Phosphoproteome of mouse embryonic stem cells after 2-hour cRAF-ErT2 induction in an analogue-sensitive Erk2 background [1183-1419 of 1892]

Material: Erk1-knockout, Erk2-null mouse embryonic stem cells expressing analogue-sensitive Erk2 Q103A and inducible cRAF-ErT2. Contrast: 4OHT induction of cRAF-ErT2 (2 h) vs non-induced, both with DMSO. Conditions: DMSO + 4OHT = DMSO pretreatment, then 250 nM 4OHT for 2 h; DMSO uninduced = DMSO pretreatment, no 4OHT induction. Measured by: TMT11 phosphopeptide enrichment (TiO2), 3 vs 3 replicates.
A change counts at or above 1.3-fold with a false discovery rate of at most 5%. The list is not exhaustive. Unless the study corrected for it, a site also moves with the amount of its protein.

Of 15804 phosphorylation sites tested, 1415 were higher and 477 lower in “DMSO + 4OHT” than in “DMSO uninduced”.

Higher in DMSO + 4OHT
Gene name	Residue	Accession	Protein	Fold
Gpn1	S314	Q8VCE2	GPN-loop GTPase 1	2×
Sipa1l3	S152	G3X9J0	Signal-induced proliferation-associated 1-like protein 3	2×
Bltp1	S3653	A2AAE1	Bridge-like lipid transfer protein family member 1	2×
RPS3	T242	P23396	Small ribosomal subunit protein uS3	2×
Itprid2	S90	Q922B9	Protein ITPRID2	2×
Irs2	S675	P81122	Insulin receptor substrate 2	2×
Eif4b	S424	Q8BGD9	Eukaryotic translation initiation factor 4B	2×
Prrc2c	S882	Q3TLH4	Protein PRRC2C	2×
Rad18	S103	Q9QXK2	E3 ubiquitin-protein ligase RAD18	2×
Chfr	S231	Q810L3	E3 ubiquitin-protein ligase CHFR	2×
Zc3hc1	S68	Q80YV2	Zinc finger C3HC-type protein 1	2×
Ralgapa1	S860	Q6GYP7	Ral GTPase-activating protein subunit alpha-1	2×
Zc3h14	T481	Q8BJ05	Zinc finger CCCH domain-containing protein 14	2×
Nup35	S258	Q8R4R6	Nucleoporin NUP35	2×
Trim47	S591	Q8C0E3	E3 ubiquitin-protein ligase TRIM47	2×
Birc6	S4850	O88738	Dual E2 ubiquitin-conjugating enzyme/E3 ubiquitin-protein ligase BIRC6	2×
Iws1	S666	Q8C1D8	Protein IWS1 homolog	2×
C2cd5	T339	Q7TPS5	C2 domain-containing protein 5	2×
Psmf1	S189	Q8BHL8	Proteasome inhibitor PI31 subunit	2×
Dync1h1	S4366	Q9JHU4	Cytoplasmic dynein 1 heavy chain 1	2×
Gab1	S251	Q9QYY0	GRB2-associated-binding protein 1	2×
Ankrd11	S1777	E9Q4F7	Ankyrin repeat domain-containing protein 11	2×
Usp10	S712	P52479	Ubiquitin carboxyl-terminal hydrolase 10	2×
Kdm3a	T434	Q6PCM1	Lysine-specific demethylase 3A	2×
Ppp2r5c	S497	Q60996	Serine/threonine-protein phosphatase 2A 56 kDa regulatory subunit gamma isoform	2×
Crtc2	T459	Q3U182	CREB-regulated transcription coactivator 2	2×
Sqstm1	T272	Q64337	Sequestosome-1	2×
Itprid2	S667	Q922B9	Protein ITPRID2	2×
Tacc2	S763	Q9JJG0	Transforming acidic coiled-coil-containing protein 2	2×
Larp4b	S628	Q6A0A2	La-related protein 4B	2×
Tpr	T727	F6ZDS4	Nucleoprotein TPR	2×
Gkap1	S97	Q9JMB0	G kinase-anchoring protein 1	2×
Brd8	T264	Q8R3B7	Bromodomain-containing protein 8	2×
Phc1	S619	Q64028	Polyhomeotic-like protein 1	2×
Add3	S423	Q9QYB5	Gamma-adducin	2×
Baz1b	S374	Q9Z277	Tyrosine-protein kinase BAZ1B	2×
Atf2	T98	P16951	Cyclic AMP-dependent transcription factor ATF-2	2×
CSNK1A1	T321	P48729	Casein kinase I isoform alpha	2×
Ivns1abp	S329	Q920Q8	Influenza virus NS1A-binding protein homolog	2×
Nek1	S825	P51954	Serine/threonine-protein kinase Nek1	2×
Rsrc2	S45	A2RTL5	Arginine/serine-rich coiled-coil protein 2	2×
Pxn	S130	Q8VI36	Paxillin	2×
Sugp1	S409	Q8CH02	SURP and G-patch domain-containing protein 1	2×
Iqsec1	S179	Q8R0S2	IQ motif and SEC7 domain-containing protein 1	2×
Tjap1	S516 and/or S518	Q9DCD5	Tight junction-associated protein 1	2×
Klc3	S506	Q91W40	Kinesin light chain 3	2×
Afdn	S1143	Q9QZQ1	Afadin	2×
Chd8	T2039	Q09XV5	Chromodomain-helicase-DNA-binding protein 8	2×
Usp10	S223	P52479	Ubiquitin carboxyl-terminal hydrolase 10	2×
Plcb3	S1105	P51432	1-phosphatidylinositol 4,5-bisphosphate phosphodiesterase beta-3	2×
Piezo1	S1385	E2JF22	Piezo-type mechanosensitive ion channel component 1	2×
Enah	T732	Q03173	Protein enabled homolog	2×
Gnl3l	S538	Q6PGG6	Guanine nucleotide-binding protein-like 3-like protein	2×
Akap13	S583	E9Q394	A-kinase anchor protein 13	2×
NEK9	T333	Q8TD19	Serine/threonine-protein kinase Nek9	2×
Eif4b	T500	Q8BGD9	Eukaryotic translation initiation factor 4B	2×
Map4k1	S405	P70218	Mitogen-activated protein kinase kinase kinase kinase 1	2×
Golga5	S153	Q9QYE6	Golgin subfamily A member 5	2×
Gdf9	Y394	Q07105	Growth/differentiation factor 9	2×
Mki67	T1428	E9PVX6	Proliferation marker protein Ki-67	2×
Ppp1r13l	Y109	Q5I1X5	RelA-associated inhibitor	2×
STK3	S392	Q13188	Serine/threonine-protein kinase 3	2×
Knl1	S398	Q66JQ7	Outer kinetochore KNL1 complex subunit KNL1	2×
Sqstm1	T271	Q64337	Sequestosome-1	2×
Slc12a6	S1032	Q924N4	Solute carrier family 12 member 6	2×
Kdm3b	S799	Q6ZPY7	Lysine-specific demethylase 3B	2×
Tnrc6c	S568	Q3UHC0	Trinucleotide repeat-containing gene 6C protein	2×
Raph1	S611	F2Z3U3	Ras association (RalGDS/AF-6) and pleckstrin homology domains 1	2×
Kat6b	T358	Q8BRB7	Histone acetyltransferase KAT6B	2×
Rfc1	S252	P35601	Replication factor C subunit 1	2×
Prrc2a	T797	Q7TSC1	Protein PRRC2A	2×
Dennd4c	T966	A6H8H2	DENN domain-containing protein 4C	2×
Dennd2b	S462	Q924W7	DENN domain-containing protein 2B	2×
Camsap3	S1077 and/or S1083	Q80VC9	Calmodulin-regulated spectrin-associated protein 3	2×
Rhbdf1	T78	Q6PIX5	Inactive rhomboid protein 1	1.9×
Ttc12	S67	Q8BW49	Tetratricopeptide repeat protein 12	1.9×
Tpd52l2	S180	Q9CYZ2	Tumor protein D54	1.9×
Cdk4	S300	P30285	Cyclin-dependent kinase 4	1.9×
Lima1	S602	Q9ERG0	LIM domain and actin-binding protein 1	1.9×
Thrap3	S253	Q569Z6	Thyroid hormone receptor-associated protein 3	1.9×
Rab3il1	S180	Q8VDV3	Guanine nucleotide exchange factor for Rab-3A	1.9×
Xrn1	S1382	P97789	5'-3' exoribonuclease 1	1.9×
Gab1	S652	Q9QYY0	GRB2-associated-binding protein 1	1.9×
Mki67	S125	E9PVX6	Proliferation marker protein Ki-67	1.9×
Mast3	S750	Q3U214	Microtubule-associated serine/threonine-protein kinase 3	1.9×
Epb41l2	S86	O70318	Band 4.1-like protein 2	1.9×
Smarca5	S115	Q91ZW3	SWI/SNF-related matrix-associated actin-dependent regulator of chromatin subfamily A member 5	1.9×
Evl	S347	P70429	Ena/VASP-like protein	1.9×
Pdlim1	S144	O70400	PDZ and LIM domain protein 1	1.9×
Rab11fip5	T305	Q8R361	Rab11 family-interacting protein 5	1.9×
Tnip1	S279	Q9WUU8	TNFAIP3-interacting protein 1	1.9×
Tpr	T2205	F6ZDS4	Nucleoprotein TPR	1.9×
TFEB	T99	P19484	Transcription factor EB	1.9×
Sec22b	S137	O08547	Vesicle-trafficking protein SEC22b	1.9×
Tcea3	S129	P23881	Transcription elongation factor A protein 3	1.9×
Rab11fip1	S383	Q9D620	Rab11 family-interacting protein 1	1.9×
Ahnak	S5629	E9Q616	AHNAK nucleoprotein	1.9×
Map7d1	T455	A2AJI0	MAP7 domain-containing protein 1	1.9×
Mtcl1	S541	Q3UHU5	Microtubule cross-linking factor 1	1.9×
Ect2	S842 and/or S844	Q07139	Protein ECT2	1.9×
Enah	S144	Q03173	Protein enabled homolog	1.9×
R3HDM1/ARPP21	S282	E9Q9Q2	R3H domain-containing protein 1	1.9×
Ptdss2	S12	Q9Z1X2	Phosphatidylserine synthase 2	1.9×
Ilf3	T592	Q9Z1X4	Interleukin enhancer-binding factor 3	1.9×
Cep192	S141	E9Q4Y4	Centrosomal protein 192	1.9×
HNRNPA2B1	S341	P22626	Heterogeneous nuclear ribonucleoproteins A2/B1	1.9×
RPS6KA3	S715	P51812	Ribosomal protein S6 kinase alpha-3	1.9×
Znrf2	S141 and/or S147	Q71FD5	E3 ubiquitin-protein ligase ZNRF2	1.9×
RPL34	S12	P49207	Large ribosomal subunit protein eL34	1.9×
Kat6b	S356	Q8BRB7	Histone acetyltransferase KAT6B	1.9×
Fkbpl	S38	O35450	FK506-binding protein-like	1.9×
Emg1	S16	O35130	Ribosomal RNA small subunit methyltransferase NEP1	1.9×
Dapk3	S301	O54784	Death-associated protein kinase 3	1.9×
Pakap	S936	O54931	PALM2-AKAP2 fusion protein	1.9×
Prag1	S720	Q571I4	Inactive tyrosine-protein kinase PRAG1	1.9×
Oxsr1	S359	Q6P9R2	Serine/threonine-protein kinase OSR1	1.9×
Rps6kb2	T420	Q9Z1M4	Ribosomal protein S6 kinase beta-2	1.9×
PPP2R5E	S32	Q16537	Serine/threonine-protein phosphatase 2A 56 kDa regulatory subunit epsilon isoform	1.9×
Rlim	S163	Q9WTV7	E3 ubiquitin-protein ligase RLIM	1.9×
Ehmt2	S285 and/or S289	Q9Z148	Histone-lysine N-methyltransferase EHMT2	1.9×
Znf521	S605	Q6KAS7	Zinc finger protein 521	1.9×
FBXO42	S373	Q6P3S6	F-box only protein 42	1.9×
Tbc1d10b	S673	Q8BHL3	TBC1 domain family member 10B	1.9×
Dnajc6	T590	Q80TZ3	Auxilin	1.9×
Ska3	S154	Q8C263	SKA complex subunit 3	1.9×
Arhgap21	S1090	Q6DFV3	Rho GTPase-activating protein 21	1.9×
Rif1	T1044	Q6PR54	Telomere-associated protein RIF1	1.9×
Pnkp	T122	Q9JLV6	Bifunctional polynucleotide phosphatase/kinase	1.9×
Klf10	S248	O89091	Krueppel-like factor 10	1.9×
Mtx3	S311	D3YTP3	Metaxin	1.9×
EMSY	S1130	Q7Z589	BRCA2-interacting transcriptional repressor EMSY	1.9×
Fam193a	S293	Q8CGI1	Protein FAM193A	1.9×
Samd4b	S585 and/or S593	Q80XS6	Protein Smaug homolog 2	1.9×
Nup214	S637	Q80U93	Nuclear pore complex protein Nup214	1.9×
Camsap3	S368	Q80VC9	Calmodulin-regulated spectrin-associated protein 3	1.9×
LARP1	T782	Q6PKG0	La-related protein 1	1.9×
Dusp6	S351	Q9DBB1	Dual specificity protein phosphatase 6	1.9×
PTK2	S910	Q05397	Focal adhesion kinase 1	1.9×
Larp1	S1032	Q6ZQ58	La-related protein 1	1.9×
Zc3h3	S380	Q8CHP0	Zinc finger CCCH domain-containing protein 3	1.9×
Nup98	T1069	Q6PFD9	Nuclear pore complex protein Nup98-Nup96	1.9×
Plekhg3	S1136	Q4VAC9	Pleckstrin homology domain-containing family G member 3	1.9×
Ndc1	S434	Q8VCB1	Nucleoporin NDC1	1.9×
Ppip5k1	S1234	A2ARP1	Inositol hexakisphosphate and diphosphoinositol-pentakisphosphate kinase 1	1.9×
Asap1	S854 and/or S858	Q9QWY8	Arf-GAP with SH3 domain, ANK repeat and PH domain-containing protein 1	1.9×
Ppp2r5a	S38	Q6PD03	Serine/threonine-protein phosphatase 2A 56 kDa regulatory subunit alpha isoform	1.9×
Nrk	S847	Q9R0G8	Nik-related protein kinase	1.9×
Sgta	S309	Q8BJU0	Small glutamine-rich tetratricopeptide repeat-containing protein alpha	1.9×
FAM83G	S4	A6ND36	Protein FAM83G	1.8×
Gab1	S651	Q9QYY0	GRB2-associated-binding protein 1	1.8×
Skt	S1686	A2AQ25	Sickle tail protein	1.8×
Spg11	S1932	Q3UHA3	Spatacsin	1.8×
Slx9	S38	P58468	Ribosome biogenesis protein SLX9 homolog	1.8×
Cep135	S1122	Q6P5D4	Centrosomal protein of 135 kDa	1.8×
Mki67	S1488	E9PVX6	Proliferation marker protein Ki-67	1.8×
Tacc1	S376	Q6Y685	Transforming acidic coiled-coil-containing protein 1	1.8×
Ncapd2	T1342	Q8K2Z4	Condensin complex subunit 1	1.8×
Nusap1	T332 and/or S337	Q9ERH4	Nucleolar and spindle-associated protein 1	1.8×
Nedd4l	S493	Q8CFI0	E3 ubiquitin-protein ligase NEDD4-like	1.8×
Ank3	S917	G5E8K5	Ankyrin-3	1.8×
Srek1ip1	S103	Q4V9W2	Protein SREK1IP1	1.8×
Rab11fip1	S366	Q9D620	Rab11 family-interacting protein 1	1.8×
Add1	T614	Q9QYC0	Alpha-adducin	1.8×
Frmd8	S20	Q3UFK8	FERM domain-containing protein 8	1.8×
Smg7	S759	Q5RJH6	Nonsense-mediated mRNA decay factor SMG7	1.8×
Tmem131	S1601	O70472	Transmembrane protein 131	1.8×
Slc9a1	S730	Q61165	Sodium/hydrogen exchanger 1	1.8×
Slc9a1	S801	Q61165	Sodium/hydrogen exchanger 1	1.8×
Ahctf1	T1933	Q8CJF7	Protein ELYS	1.8×
Afdn	S1211	Q9QZQ1	Afadin	1.8×
Lmtk2	S742	Q3TYD6	Serine/threonine-protein kinase LMTK2	1.8×
Gtse1	S434	Q8R080	G2 and S phase-expressed protein 1	1.8×
Fndc3b	Y268	Q6NWW9	Fibronectin type III domain-containing protein 3B	1.8×
Ahctf1	S1930	Q8CJF7	Protein ELYS	1.8×
Acaca	S5	Q5SWU9	Acetyl-CoA carboxylase 1	1.8×
Mcf2l	S621	Q64096	Guanine nucleotide exchange factor DBS	1.8×
Phip	S674	Q8VDD9	PH-interacting protein	1.8×
Dlgap5	S328	Q8K4R9	Disks large-associated protein 5	1.8×
Frmd8	S21	Q3UFK8	FERM domain-containing protein 8	1.8×
Pkp4	S509	Q68FH0	Plakophilin-4	1.8×
Kdm3b	S1254	Q6ZPY7	Lysine-specific demethylase 3B	1.8×
Cbl	S450	P22682	E3 ubiquitin-protein ligase CBL	1.8×
RBPMS	T118	Q93062	RNA-binding protein with multiple splicing	1.8×
Foxp4	S546	Q9DBY0	Forkhead box protein P4	1.8×
Gemin4	S84	Q6P6L6	Gem (Nuclear organelle) associated protein 4	1.8×
Bcl9l	S118	Q67FY2	B-cell CLL/lymphoma 9-like protein	1.8×
Akap10	S278	O88845	A-kinase anchor protein 10, mitochondrial	1.8×
LARP1	T788	Q6PKG0	La-related protein 1	1.8×
Khnyn	S214	Q80U38	Protein KHNYN	1.8×
Marf1	S715	Q8BJ34	Meiosis regulator and mRNA stability factor 1	1.8×
LARP1	T785	Q6PKG0	La-related protein 1	1.8×
Map3k3	S337	Q61084	Mitogen-activated protein kinase kinase kinase 3	1.8×
CSRP1	S192	P21291	Cysteine and glycine-rich protein 1	1.8×
Arfgap1	T135	Q9EPJ9	ADP-ribosylation factor GTPase-activating protein 1	1.8×
ACLY	S455	P53396	ATP-citrate synthase	1.8×
Wdtc1	S352	Q80ZK9	WD and tetratricopeptide repeats protein 1	1.8×
Dennd4c	S971	A6H8H2	DENN domain-containing protein 4C	1.8×
Gpsm1	S490	Q6IR34	G-protein-signaling modulator 1	1.8×
Phyhipl	S15	Q8BGT8	Phytanoyl-CoA hydroxylase-interacting protein-like	1.8×
Gatad2b	S339	Q8VHR5	Transcriptional repressor p66-beta	1.8×
Synj1	S1350	Q8CHC4	Synaptojanin-1	1.8×
Kmt2c	S113	Q8BRH4	Histone-lysine N-methyltransferase 2C	1.8×
Ints3	S1033	Q7TPD0	Integrator complex subunit 3	1.8×
Kmt2d	T2596	Q6PDK2	Histone-lysine N-methyltransferase 2D	1.8×
Sf3b2	S329	Q3UJB0	Splicing factor 3B subunit 2	1.8×
Ubr5	S1543	Q80TP3	E3 ubiquitin-protein ligase UBR5	1.8×
Cep170	S1157	Q6A065	Centrosomal protein of 170 kDa	1.8×
Zswim8	S1831	Q3UHH1	Zinc finger SWIM domain-containing protein 8	1.8×
Znf638	S1571	Q61464	Zinc finger protein 638	1.8×
Hdac6	S21	Q9Z2V5	Protein deacetylase HDAC6	1.8×
Ddx20	S501	Q9JJY4	Probable ATP-dependent RNA helicase DDX20	1.8×
Nap1l1	T62	P28656	Nucleosome assembly protein 1-like 1	1.8×
Cenpu	T191	Q8C4M7	Centromere protein U	1.8×
Pym1	T133	Q8CHP5	Partner of Y14 and mago	1.8×
Nck1	S96	Q99M51	SH2/SH3 adapter protein Nck1	1.8×
Arhgap21	Y883	Q6DFV3	Rho GTPase-activating protein 21	1.8×
Rab11fip1	S357	Q9D620	Rab11 family-interacting protein 1	1.8×
Znf521	S608	Q6KAS7	Zinc finger protein 521	1.8×
Pcif1	S143	P59114	mRNA (2'-O-methyladenosine-N(6)-)-methyltransferase	1.8×
Akt1s1	T247	Q9D1F4	Proline-rich AKT1 substrate 1	1.8×
Alkbh5	S362	Q3TSG4	RNA demethylase ALKBH5	1.8×
MAST4/MAST2	S288	O15021	Microtubule-associated serine/threonine-protein kinase 4	1.8×
Wdr3	S333	Q8BHB4	WD repeat-containing protein 3	1.8×
Phc1	S675	Q64028	Polyhomeotic-like protein 1	1.8×
Carmil1	S1294	Q6EDY6	F-actin-uncapping protein LRRC16A	1.8×
Dab2ip	S995	Q3UHC7	Disabled homolog 2-interacting protein	1.8×
Pcm1	S1332	Q9R0L6	Pericentriolar material 1 protein	1.8×
Mcl1	T144	P97287	Induced myeloid leukemia cell differentiation protein Mcl-1 homolog	1.8×
Capn15	S345 and/or S348	Q9JLG8	Calpain-15	1.8×
Tnks1bp1	S887	P58871	182 kDa tankyrase-1-binding protein	1.8×
PPP1R9B	S814	Q96SB3	Neurabin-2	1.8×
Mthfd1	S549	Q922D8	C-1-tetrahydrofolate synthase, cytoplasmic	1.8×
Chaf1b	S436	Q9D0N7	Chromatin assembly factor 1 subunit B	1.8×
Tacc2	S510	Q9JJG0	Transforming acidic coiled-coil-containing protein 2	1.8×
Eif4enif1	S212	Q9EST3	Eukaryotic translation initiation factor 4E transporter	1.8×
Svil	S218 and/or S220	Q8K4L3	Supervillin	1.8×
RNPS1	S4	Q15287	RNA-binding protein with serine-rich domain 1	1.8×